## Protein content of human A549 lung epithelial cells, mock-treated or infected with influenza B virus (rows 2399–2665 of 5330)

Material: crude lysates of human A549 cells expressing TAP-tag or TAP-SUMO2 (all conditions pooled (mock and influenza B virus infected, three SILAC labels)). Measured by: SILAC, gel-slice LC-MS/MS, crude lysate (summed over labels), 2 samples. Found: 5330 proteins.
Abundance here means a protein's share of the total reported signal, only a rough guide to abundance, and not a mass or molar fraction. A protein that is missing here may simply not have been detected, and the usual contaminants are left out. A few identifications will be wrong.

Rank,Symbol,Description,Share (ppm),Found in
2399,GPKOW,G-patch domain and KOW motifs-containing protein,22,2/2
2400,CA12,Carbonic anhydrase 12,22,2/2
2401,COLGALT1,Procollagen galactosyltransferase 1,22,2/2
2402,PPIL1,Peptidyl-prolyl cis-trans isomerase-like 1,22,2/2
2403,GNAI1,Guanine nucleotide-binding protein G(i) subunit alpha-1,22,2/2
2404,PPIL3,Peptidyl-prolyl cis-trans isomerase-like 3,22,2/2
2405,ARFGAP1,ADP-ribosylation factor GTPase-activating protein 1,22,2/2
2406,SLC16A1,Monocarboxylate transporter 1,22,2/2
2407,SMYD5,Protein-lysine N-trimethyltransferase SMYD5,22,2/2
2408,CASP3,Caspase-3,22,2/2
2409,OSGEP,tRNA N6-adenosine threonylcarbamoyltransferase,22,2/2
2410,PAPSS2,Bifunctional 3'-phosphoadenosine 5'-phosphosulfate synthase 2,22,2/2
2411,SPAG7,Sperm-associated antigen 7,22,2/2
2412,SNX27,Sorting nexin-27,22,2/2
2413,DDB2,DNA damage-binding protein 2,21,2/2
2414,VPS53,Vacuolar protein sorting-associated protein 53 homolog,21,2/2
2415,HNRNPLL,Heterogeneous nuclear ribonucleoprotein L-like,21,2/2
2416,SLC4A7,Sodium bicarbonate cotransporter 3,21,2/2
2417,XPO4,Exportin-4,21,2/2
2418,PRIM2,DNA primase large subunit,21,2/2
2419,NFKB2,Nuclear factor NF-kappa-B p100 subunit,21,2/2
2420,EXOSC8,Exosome complex component RRP43,21,2/2
2421,DICER1,Endoribonuclease Dicer,21,2/2
2422,CCDC86,Coiled-coil domain-containing protein 86,21,2/2
2423,DFFA,DNA fragmentation factor subunit alpha,21,2/2
2424,ANKRD28,Serine/threonine-protein phosphatase 6 regulatory ankyrin repeat subunit A,21,2/2
2425,PUS1,Pseudouridylate synthase 1 homolog,21,2/2
2426,SAP18,Histone deacetylase complex subunit SAP18,21,2/2
2427,ARHGAP5,Rho GTPase-activating protein 5,21,2/2
2428,SH3GLB2,Endophilin-B2,21,2/2
2429,AFAP1,Actin filament-associated protein 1,21,2/2
2430,SLC29A1,Equilibrative nucleoside transporter 1,21,2/2
2431,GINS3,DNA replication complex GINS protein PSF3,21,2/2
2432,NOL10,Nucleolar protein 10,21,2/2
2433,PRXL2A,Peroxiredoxin-like 2A,21,2/2
2434,ATAD2,ATPase family AAA domain-containing protein 2,21,2/2
2435,LIMS1,LIM and senescent cell antigen-like-containing domain protein 1,21,2/2
2436,DDX56,Probable ATP-dependent RNA helicase DDX56,21,2/2
2437,IDH3G,"Isocitrate dehydrogenase [NAD] subunit gamma, mitochondrial",21,2/2
2438,PLOD3,Multifunctional procollagen lysine hydroxylase and glycosyltransferase LH3,21,2/2
2439,NDUFB5,"NADH dehydrogenase [ubiquinone] 1 beta subcomplex subunit 5, mitochondrial",21,2/2
2440,DRG2,Developmentally-regulated GTP-binding protein 2,21,2/2
2441,TPX2,Targeting protein for Xklp2,21,2/2
2442,IPO8,Importin-8,21,2/2
2443,RRP8,Ribosomal RNA-processing protein 8,21,2/2
2444,FAM114A1,Protein NOXP20,21,2/2
2445,VAC14,Protein VAC14 homolog,21,2/2
2446,CASK,Peripheral plasma membrane protein CASK,21,2/2
2447,EIPR1,EARP and GARP complex-interacting protein 1,21,2/2
2448,RPTOR,Regulatory-associated protein of mTOR,21,2/2
2449,AIFM2,Ferroptosis suppressor protein 1,21,2/2
2450,EMC7,Endoplasmic reticulum membrane protein complex subunit 7,21,2/2
2451,TRNT1,"CCA tRNA nucleotidyltransferase 1, mitochondrial",21,2/2
2452,BPHL,Serine hydrolase BPHL,21,2/2
2453,TFB2M,"Dimethyladenosine transferase 2, mitochondrial",21,2/2
2454,PVR,Poliovirus receptor,21,2/2
2455,IMUP,Immortalization up-regulated protein,21,2/2
2456,MRPS5,Small ribosomal subunit protein uS5m,21,2/2
2457,PPP1R8,Nuclear inhibitor of protein phosphatase 1,21,2/2
2458,ARFGAP2,ADP-ribosylation factor GTPase-activating protein 2,21,2/2
2459,GNA13,Guanine nucleotide-binding protein subunit alpha-13,21,2/2
2460,TIMM23/TIMM23B,Mitochondrial import inner membrane translocase subunit Tim23,21,2/2
2461,LEO1,RNA polymerase-associated protein LEO1,21,2/2
2462,UBE2A,Ubiquitin-conjugating enzyme E2 A,21,2/2
2463,CLSPN,Claspin,21,2/2
2464,RHPN2,Rhophilin-2,21,2/2
2465,ADAM10,Disintegrin and metalloproteinase domain-containing protein 10,21,2/2
2466,ANO6,Anoctamin-6,21,2/2
2467,SMARCE1,SWI/SNF-related matrix-associated actin-dependent regulator of chromatin subfamily E member 1,21,2/2
2468,TP53RK,EKC/KEOPS complex subunit TP53RK,21,2/2
2469,QTRT2,Queuine tRNA-ribosyltransferase accessory subunit 2,21,2/2
2470,PQBP1,Polyglutamine-binding protein 1,21,2/2
2471,POLR1G,DNA-directed RNA polymerase I subunit RPA34,20,2/2
2472,GIPC1,PDZ domain-containing protein GIPC1,20,2/2
2473,VPS35L,VPS35 endosomal protein-sorting factor-like,20,2/2
2474,ZNF326,DBIRD complex subunit ZNF326,20,2/2
2475,RALB,Ras-related protein Ral-B,20,2/2
2476,FAM83H,Protein FAM83H,20,2/2
2477,CELF1,CUGBP Elav-like family member 1,20,2/2
2478,CCDC25,Coiled-coil domain-containing protein 25,20,2/2
2479,LSM14A,Protein LSM14 homolog A,20,2/2
2480,EXOC2,Exocyst complex component 2,20,2/2
2481,GYG1,Glycogenin-1,20,2/2
2482,SMC6,Structural maintenance of chromosomes protein 6,20,2/2
2483,DCK,Deoxycytidine kinase,20,2/2
2484,POLE,DNA polymerase epsilon catalytic subunit A,20,2/2
2485,NOL3,Nucleolar protein 3,20,2/2
2486,RETREG3,Reticulophagy regulator 3,20,2/2
2487,POLR1E,DNA-directed RNA polymerase I subunit RPA49,20,2/2
2488,NUDT2,Bis(5'-nucleosyl)-tetraphosphatase [asymmetrical],20,2/2
2489,GNL2,Nucleolar GTP-binding protein 2,20,2/2
2490,RABL6,Rab-like protein 6,20,2/2
2491,GPC1,Glypican-1,20,2/2
2492,CHMP4A,,20,2/2
2493,ZNF343,Zinc finger protein 343,20,1/2
2494,PYM1,Partner of Y14 and mago,20,2/2
2495,PLCD3,"1-phosphatidylinositol 4,5-bisphosphate phosphodiesterase delta-3",20,2/2
2496,MRPS35,Small ribosomal subunit protein mS35,20,2/2
2497,EHBP1L1,EH domain-binding protein 1-like protein 1,20,2/2
2498,TRMT1L,tRNA (guanine(27)-N(2))-dimethyltransferase,20,2/2
2499,IK,Protein Red,20,2/2
2500,ARHGEF18,Rho guanine nucleotide exchange factor 18,20,2/2
2501,QTRT1,Queuine tRNA-ribosyltransferase catalytic subunit 1,20,2/2
2502,HZGJ,Dynein axonemal assembly factor 10,20,2/2
2503,MRPS26,Small ribosomal subunit protein mS26,20,2/2
2504,RPL36,Large ribosomal subunit protein eL36,20,2/2
2505,STX4,Syntaxin-4,20,2/2
2506,GOSR1,Golgi SNAP receptor complex member 1,20,2/2
2507,HBS1L,HBS1-like protein,20,2/2
2508,CWC22,Pre-mRNA-splicing factor CWC22 homolog,20,2/2
2509,AIDA,"Axin interactor, dorsalization-associated protein",20,2/2
2510,MRPL2,Large ribosomal subunit protein uL2m,20,2/2
2511,MTSS2,Protein MTSS 2,20,2/2
2512,VPS28,Vacuolar protein sorting-associated protein 28 homolog,20,2/2
2513,VTI1B,Vesicle transport through interaction with t-SNAREs homolog 1B,20,2/2
2514,JPT2,Jupiter microtubule associated homolog 2,20,2/2
2515,GMPPB,Mannose-1-phosphate guanylyltransferase catalytic subunit beta,20,2/2
2516,MAN2C1,Alpha-mannosidase 2C1,20,2/2
2517,QNG1,Queuosine 5'-phosphate N-glycosylase/hydrolase,20,2/2
2518,MSH3,DNA mismatch repair protein Msh3,20,2/2
2519,GGT1/GGT3P/GGT2P,Glutathione hydrolase 1 proenzyme,20,2/2
2520,BUD23,18S rRNA (guanine-N(7))-methyltransferase,20,2/2
2521,POGZ,Pogo transposable element with ZNF domain,20,2/2
2522,PSMB8,Proteasome subunit beta type-8,20,2/2
2523,PPP1R10,Serine/threonine-protein phosphatase 1 regulatory subunit 10,20,2/2
2524,DDX41,Probable ATP-dependent RNA helicase DDX41,20,2/2
2525,CMBL,Carboxymethylenebutenolidase homolog,20,2/2
2526,GAMT,Guanidinoacetate N-methyltransferase,20,2/2
2527,DNMBP,Dynamin-binding protein,20,2/2
2528,STAM,Signal transducing adapter molecule 1,20,2/2
2529,CYB5R1,NADH-cytochrome b5 reductase 1,20,2/2
2530,NELFB,Negative elongation factor B,20,2/2
2531,TUBB4A,Tubulin beta-4A chain,20,2/2
2532,BRCC3,Lys-63-specific deubiquitinase BRCC36,20,2/2
2533,DNAJB12,DnaJ homolog subfamily B member 12,19,2/2
2534,LRRC40,Leucine-rich repeat-containing protein 40,19,2/2
2535,TBC1D4,TBC1 domain family member 4,19,2/2
2536,COMMD5,COMM domain-containing protein 5,19,2/2
2537,ACBD6,Acyl-CoA-binding domain-containing protein 6,19,2/2
2538,BRI3BP,BRI3-binding protein,19,2/2
2539,PAXX,Protein PAXX,19,2/2
2540,PPFIBP1,Liprin-beta-1,19,2/2
2541,DDRGK1,DDRGK domain-containing protein 1,19,2/2
2542,NSMCE1,Non-structural maintenance of chromosomes element 1 homolog,19,2/2
2543,PRRC2A,Protein PRRC2A,19,2/2
2544,CLTB,Clathrin light chain B,19,2/2
2545,IGF1R,Insulin-like growth factor 1 receptor,19,2/2
2546,CMSS1,Protein CMSS1,19,2/2
2547,PCID2,PCI domain-containing protein 2,19,2/2
2548,ADA,Adenosine deaminase,19,2/2
2549,NSUN5,28S rRNA (cytosine-C(5))-methyltransferase,19,2/2
2550,SCRN2,Secernin-2,19,2/2
2551,L3HYPDH,Trans-3-hydroxy-L-proline dehydratase,19,2/2
2552,METTL16,RNA N(6)-adenosine-methyltransferase METTL16,19,2/2
2553,GOLT1B,Vesicle transport protein GOT1B,19,2/2
2554,NCAPD3,Condensin-2 complex subunit D3,19,2/2
2555,ATP6V0D1,V-type proton ATPase subunit d 1,19,2/2
2556,PCK2,"Phosphoenolpyruvate carboxykinase [GTP], mitochondrial",19,2/2
2557,GALM,Galactose mutarotase,19,2/2
2558,RELCH,RAB11-binding protein RELCH,19,2/2
2559,FAM136A,Protein FAM136A,19,2/2
2560,OSBPL8,Oxysterol-binding protein-related protein 8,19,2/2
2561,NDUFS7,"NADH dehydrogenase [ubiquinone] iron-sulfur protein 7, mitochondrial",19,2/2
2562,ESF1,ESF1 homolog,19,2/2
2563,NOP14,Nucleolar protein 14,19,2/2
2564,QKI,KH domain-containing RNA-binding protein QKI,19,2/2
2565,TMEM126A,Transmembrane protein 126A,19,2/2
2566,GOLGA2,Golgin subfamily A member 2,19,2/2
2567,EIF2B2,Translation initiation factor eIF2B subunit beta,19,2/2
2568,GYS1,"Glycogen [starch] synthase, muscle",19,2/2
2569,ASCC1,Activating signal cointegrator 1 complex subunit 1,19,2/2
2570,MRPL47,Large ribosomal subunit protein uL29m,19,2/2
2571,TPD52,Tumor protein D52,19,2/2
2572,DDX10,Probable ATP-dependent RNA helicase DDX10,19,2/2
2573,COPS7B,COP9 signalosome complex subunit 7b,19,2/2
2574,CCDC22,Coiled-coil domain-containing protein 22,19,2/2
2575,TOMM20,Mitochondrial import receptor subunit TOM20 homolog,19,2/2
2576,EXOSC1,Exosome complex component CSL4,19,2/2
2577,COMMD1,COMM domain-containing protein 1,19,2/2
2578,TBC1D15,TBC1 domain family member 15,19,2/2
2579,SMG8,Nonsense-mediated mRNA decay factor SMG8,19,2/2
2580,EEFSEC,Selenocysteine-specific elongation factor,19,2/2
2581,MRPL58,Large ribosomal subunit protein mL62,19,2/2
2582,WDR5,WD repeat-containing protein 5,19,2/2
2583,AMPD2,AMP deaminase 2,18,2/2
2584,RAP2B,Ras-related protein Rap-2b,18,2/2
2585,SMNDC1,Survival of motor neuron-related-splicing factor 30,18,2/2
2586,CD99L2,CD99 antigen-like protein 2,18,2/2
2587,TPMT,Thiopurine S-methyltransferase,18,2/2
2588,DNAJA3,"DnaJ homolog subfamily A member 3, mitochondrial",18,2/2
2589,SEC62,Translocation protein SEC62,18,2/2
2590,CWF19L1,CWF19-like protein 1,18,2/2
2591,PPFIA1,Liprin-alpha-1,18,2/2
2592,HEXIM1,Protein HEXIM1,18,2/2
2593,THOC5,THO complex subunit 5,18,2/2
2594,CHD1,Chromodomain-helicase-DNA-binding protein 1,18,2/2
2595,MED23,Mediator of RNA polymerase II transcription subunit 23,18,2/2
2596,MRPS31,Small ribosomal subunit protein mS31,18,2/2
2597,PPP6R2,Serine/threonine-protein phosphatase 6 regulatory subunit 2,18,2/2
2598,MYO5C,Unconventional myosin-Vc,18,2/2
2599,SYPL1,Synaptophysin-like protein 1,18,2/2
2600,GSTM3,Glutathione S-transferase Mu 3,18,2/2
2601,NDUFB11,"NADH dehydrogenase [ubiquinone] 1 beta subcomplex subunit 11, mitochondrial",18,2/2
2602,SLC6A6,Sodium- and chloride-dependent taurine transporter,18,2/2
2603,TASOR2,Protein TASOR 2,18,2/2
2604,RSF1,Remodeling and spacing factor 1,18,2/2
2605,CYBA,Cytochrome b-245 light chain,18,2/2
2606,ERAP1,Endoplasmic reticulum aminopeptidase 1,18,2/2
2607,CDK4,Cyclin-dependent kinase 4,18,2/2
2608,TMED4,Transmembrane emp24 domain-containing protein 4,18,2/2
2609,PABPN1,Polyadenylate-binding protein 2,18,2/2
2610,PWP1,Periodic tryptophan protein 1 homolog,18,2/2
2611,MPG,DNA-3-methyladenine glycosylase,18,2/2
2612,TUT7,Terminal uridylyltransferase 7,18,2/2
2613,PIP4K2C,Phosphatidylinositol 5-phosphate 4-kinase type-2 gamma,18,2/2
2614,HELLS,Lymphoid-specific helicase,18,2/2
2615,USP3,Ubiquitin carboxyl-terminal hydrolase 3,18,2/2
2616,RPRD1A,Regulation of nuclear pre-mRNA domain-containing protein 1A,18,2/2
2617,HELZ2,3'-5' exoribonuclease HELZ2,18,2/2
2618,EXOC5,Exocyst complex component 5,18,2/2
2619,CNOT7,CCR4-NOT transcription complex subunit 7,18,2/2
2620,AFG3L2,Mitochondrial inner membrane m-AAA protease component AFG3L2,18,2/2
2621,DNAJB6,DnaJ homolog subfamily B member 6,18,2/2
2622,CCDC43,Coiled-coil domain-containing protein 43,18,2/2
2623,COMMD8,COMM domain-containing protein 8,18,2/2
2624,SPCS3,Signal peptidase complex subunit 3,18,2/2
2625,DR1,Protein Dr1,18,2/2
2626,MAP3K20,Mitogen-activated protein kinase kinase kinase 20,18,2/2
2627,COX15,Heme A synthase COX15,18,2/2
2628,ZCCHC8,Zinc finger CCHC domain-containing protein 8,18,2/2
2629,HEATR5B,HEAT repeat-containing protein 5B,18,2/2
2630,CD2BP2,CD2 antigen cytoplasmic tail-binding protein 2,18,2/2
2631,ACOT13,Acyl-coenzyme A thioesterase 13,18,2/2
2632,UBE2T,Ubiquitin-conjugating enzyme E2 T,18,2/2
2633,MRPS28,Small ribosomal subunit protein bS1m,18,2/2
2634,ACBD5,Acyl-CoA-binding domain-containing protein 5,18,2/2
2635,CDK11B,Cyclin-dependent kinase 11B,18,2/2
2636,PHAX,Phosphorylated adapter RNA export protein,17,2/2
2637,AAAS,Aladin,17,2/2
2638,CDK12,Cyclin-dependent kinase 12,17,2/2
2639,USP28,Ubiquitin carboxyl-terminal hydrolase 28,17,2/2
2640,RAI1,Retinoic acid-induced protein 1,17,2/2
2641,SNRPD1,Small nuclear ribonucleoprotein Sm D1,17,2/2
2642,ABCF3,ATP-binding cassette sub-family F member 3,17,2/2
2643,RBM26,RNA-binding protein 26,17,2/2
2644,EPDR1,Mammalian ependymin-related protein 1,17,2/2
2645,ATG4B,Cysteine protease ATG4B,17,2/2
2646,SMC5,Structural maintenance of chromosomes protein 5,17,2/2
2647,GMPPA,Mannose-1-phosphate guanylyltransferase regulatory subunit alpha,17,2/2
2648,SPECC1L,Cytospin-A,17,2/2
2649,MRPS18A,Large ribosomal subunit protein mL66,17,2/2
2650,PPP1R9B,Neurabin-2,17,2/2
2651,GOLGA5,Golgin subfamily A member 5,17,2/2
2652,SOAT1,Sterol O-acyltransferase 1,17,2/2
2653,MYLK,"Myosin light chain kinase, smooth muscle",17,2/2
2654,RB1,Retinoblastoma-associated protein,17,2/2
2655,DERL2,Derlin-2,17,2/2
2656,PFDN4,Prefoldin subunit 4,17,2/2
2657,CD9,CD9 antigen,17,2/2
2658,CAP2,Adenylyl cyclase-associated protein 2,17,2/2
2659,PPP4R2,Serine/threonine-protein phosphatase 4 regulatory subunit 2,17,2/2
2660,ASAH1,Acid ceramidase,17,2/2
2661,DAG1,Dystroglycan 1,17,2/2
2662,TUBGCP3,Gamma-tubulin complex component 3,17,2/2
2663,SIGMAR1,Sigma non-opioid intracellular receptor 1,17,2/2
2664,ACTR10,Actin-related protein 10,17,2/2
2665,SCAF4,SR-related and CTD-associated factor 4,17,2/2